SARS1 (Serine--tRNA ligase, cytoplasmic), Sus scrofa

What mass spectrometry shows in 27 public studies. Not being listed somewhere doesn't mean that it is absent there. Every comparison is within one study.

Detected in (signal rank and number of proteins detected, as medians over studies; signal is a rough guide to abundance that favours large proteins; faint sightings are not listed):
pituitary gland	#200 of 6400 (1 study)
pancreas	#250 of 6500 (2 studies, 190 to 320)
IPEC-J2 cells (Sus scrofa with Salmonella enterica)	#170 of 2100 (1 study)
IPEC-J2 cells	#170 of 2000 (1 study)
pancreatic ductal organoids	#410 of 8300 (1 study)
cerebral cortex	#420 of 4600 (1 study)
caudate nucleus	#580 of 5100 (1 study)
lung lower lobe	#500 of 3200 (1 study)
jejunum (Sus scrofa domesticus with Porcine epidemic diarrhea virus)	#340 of 1300 (1 study)
endometrium	#680 of 5100 (1 study)
small intestine submucosa	#350 of 1300 (1 study)
lung upper lobe	#530 of 2900 (1 study)
lung	#680 of 4200 (2 studies, 460 to 900)
airway leukocytes	#540 of 2400 (1 study)
lung	#780 of 4600 (1 study)
anterior pituitary cells	#1000 of 6400 (1 study)
fermented sausage (Sus scrofa with Lactococcus lactis)	#580 of 1900 (1 study)
breast	#630 of 2200 (1 study)
liver	#830 of 3700 (2 studies, 810 to 850)
heart	#540 of 1400 (1 study)
jejunum	#540 of 1300 (1 study)
granulosa cells	#980 of 3100 (1 study)
kidney	#1100 of 3300 (1 study)
skeletal muscle	#1000 of 3000 (1 study)
vocal fold	#790 of 1600 (1 study)
artery	#960 of 2100 (1 study)
longissimus dorsi muscle	#1700 of 5100 (1 study)
heart	#1200 of 2400 (1 study)
heart left ventricle	#1600 of 3500 (1 study)
oocytes	#1100 of 1700 (1 study)

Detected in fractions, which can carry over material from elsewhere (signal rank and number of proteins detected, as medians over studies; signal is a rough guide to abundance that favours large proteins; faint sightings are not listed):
gastric parietal cells, tubulovesicles	#620 of 2400 (1 study)
gastric parietal cells, stimulation-associated vesicles	#720 of 2400 (1 study)

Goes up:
PEDV infection vs uninfected control [jejunum of 7-day-old piglets]: 1.7× (n=7)
6 months vs 0 months old, large-body Lijiang pigs [longissimus dorsi muscle of large-body Lijiang pigs]: 1.7× (n=3)